Title: PP_1392 – NAD-binding protein in Pseudomonas putida

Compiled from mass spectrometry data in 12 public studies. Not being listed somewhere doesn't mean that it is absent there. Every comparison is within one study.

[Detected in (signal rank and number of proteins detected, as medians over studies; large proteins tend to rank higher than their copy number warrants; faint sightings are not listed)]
cultured cells — #1200 of 2100 (12 studies, middle half 900 to 1300)

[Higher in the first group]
2 g/L isoprenol vs glucose, in Pseudomonas putida KT2440 wild-type cells carrying plasmid pTE518: 1.7-fold (n=2)
48 h vs 8 h in deepwell plates, in Pseudomonas putida KT2440 engineered strain 2595: 2-fold (n=3)
48 h vs 8 h in tubes, in Pseudomonas putida KT2440 engineered strain 2595: 3-fold (n=3)
CRISPRi PP_0368+PP_0751+PP_4189 vs control strain, in Pseudomonas putida KT2440 CRISPRi strains engineered for isoprenol production: 1.8-fold (n=3)
CRISPRi PP_0368+PP_0812+PP_0813+PP_0815 vs control strain, in Pseudomonas putida KT2440 CRISPRi strains engineered for isoprenol production: 1.6-fold (n=3)
CRISPRi PP_0813+PP_0814+PP_0815 vs control strain, in Pseudomonas putida KT2440 CRISPRi strains engineered for isoprenol production: 1.6-fold (n=3)
acetate vs glucose as sole carbon source, in rhamnolipid-producing Pseudomonas putida JAG1 (KT2440 derivative) cells grown in M9 mineral medium: 1.5-fold (n=5)

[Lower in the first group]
gacA deletion vs parent strain, in engineered Pseudomonas putida KT2440 strain 2162 cells: 2.6-fold (n=4)